# BTLA-associated proteins in mouse CD4+ effector T cells 30 seconds after pervanadate

Effector CD4+ T cells from mice whose endogenous BTLA carries a Twin-Strep-tag were treated briefly with pervanadate. Pervanadate is a tyrosine phosphatase inhibitor that triggers widespread tyrosine phosphorylation and so mimics strong antigen-receptor signalling. BTLA complexes were then captured on Strep-Tactin and compared with the same purification from wild-type cells carrying untagged BTLA.

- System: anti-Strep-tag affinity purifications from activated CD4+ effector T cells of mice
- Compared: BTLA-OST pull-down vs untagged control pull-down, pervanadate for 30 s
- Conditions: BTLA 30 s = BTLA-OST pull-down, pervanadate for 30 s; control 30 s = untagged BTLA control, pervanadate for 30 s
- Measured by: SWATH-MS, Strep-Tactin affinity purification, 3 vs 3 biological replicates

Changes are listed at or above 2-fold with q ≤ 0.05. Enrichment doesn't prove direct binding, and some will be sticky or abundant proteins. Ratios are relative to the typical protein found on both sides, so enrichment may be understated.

Of 255 proteins tested, 8 were enriched.

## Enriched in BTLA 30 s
gene_name	accession	protein_name	fold
Ptpn6	P29351	Tyrosine-protein phosphatase non-receptor type 6	650x
Fmnl1	Q9JL26	Formin-like protein 1	20x
Fermt3	Q8K1B8	Fermitin family homolog 3	19x
Ptprc	P06800	Receptor-type tyrosine-protein phosphatase C	12x
Gvin1	Q80SU7	Interferon-induced very large GTPase 1	11x
Gnai2	P08752	Guanine nucleotide-binding protein G(i) subunit alpha-2	4.3x

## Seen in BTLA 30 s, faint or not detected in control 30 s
symbol	accession	protein_name	replicates_detected
Btla	Q7TSA3	B- and T-lymphocyte attenuator	3/3
Sit1	Q8C503	Signaling threshold-regulating transmembrane adapter 1	3/3

The phosphatase SHP-1 (Ptpn6) stands out by a very wide margin, as expected for BTLA, whose phosphorylated cytoplasmic motifs recruit SH2-domain phosphatases. The transmembrane phosphatase CD45 (Ptprc), the adaptor SIT1 and the cytoskeleton-linked proteins kindlin-3 (Fermt3) and FMNL1 are also enriched.